Sus scrofa XP_001928995.1 – astrocytic phosphoprotein PEA-15

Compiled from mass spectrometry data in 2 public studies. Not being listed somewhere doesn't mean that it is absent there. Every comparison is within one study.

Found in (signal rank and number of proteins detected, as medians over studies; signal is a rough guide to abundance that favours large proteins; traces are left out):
muscle satellite cells | no. 390 of 2700 (1 study)
skeletal muscle | no. 910 of 2100 (1 study)
skeletal muscle (upper arm) | no. 1100 of 1600 (1 study)